== Ankhd1 – Ankyrin repeat and KH domain-containing 1 in Rattus norvegicus [A0A0G2K916] ==

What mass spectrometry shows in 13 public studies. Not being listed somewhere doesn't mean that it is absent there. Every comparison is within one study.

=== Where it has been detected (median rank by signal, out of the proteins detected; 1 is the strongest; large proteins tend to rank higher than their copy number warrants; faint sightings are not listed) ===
INS-1E cells | no. 750 of 10000 (1 study)
neurointermediate lobe of pituitary | no. 1800 of 7400 (2 studies)
INS-1 cells | no. 1500 of 5000 (1 study)
heart primordium | no. 2100 of 7200 (1 study)
NR8383 cells | no. 2000 of 6000 (1 study)
PC12 cells | no. 1800 of 3600 (1 study)
primitive heart tube | no. 2800 of 7100 (1 study)
liver | no. 2100 of 3500 (1 study)
atrial cardiomyocytes | no. 2500 of 4400 (1 study)
submandibular gland | no. 2800 of 4700 (1 study)
cultured neuronal cells | no. 3400 of 6300 (1 study)
hippocampus | no. 4200 of 6700 (2 studies, 3000 to 5400)

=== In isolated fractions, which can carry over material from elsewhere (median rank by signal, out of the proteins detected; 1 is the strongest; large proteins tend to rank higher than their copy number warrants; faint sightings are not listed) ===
INS-1E cells, membranes | no. 520 of 9300 (1 study)
INS-1E cells, cytoplasm | no. 910 of 6800 (1 study)
INS-1E cells, nucleus | no. 1300 of 9300 (1 study)

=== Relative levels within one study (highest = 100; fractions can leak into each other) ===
fractions of INS-1E cells: membranes 100, whole 65, cytoplasm 65, nucleus 47